**ELP4 Elongator complex protein 4 in Sus scrofa**

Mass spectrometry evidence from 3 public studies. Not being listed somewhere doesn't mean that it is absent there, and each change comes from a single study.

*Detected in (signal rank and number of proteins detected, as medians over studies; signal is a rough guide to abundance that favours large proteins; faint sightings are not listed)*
• liver  #2900 of 5600 (1 study)
• pancreas  #3900 of 6000 (1 study)
• pancreatic ductal organoids  #5000 of 8300 (1 study)